# CG3214 NADH dehydrogenase [ubiquinone] 1 alpha subcomplex subunit 12, Drosophila melanogaster

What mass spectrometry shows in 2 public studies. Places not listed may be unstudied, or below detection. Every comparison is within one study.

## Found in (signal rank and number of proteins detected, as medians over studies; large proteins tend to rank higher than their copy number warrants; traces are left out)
• whole body; rank 680 of 3100 (1 study)
• female reproductive tract; rank 550 of 1700 (1 study)
• male accessory gland; rank 700 of 1500 (1 study)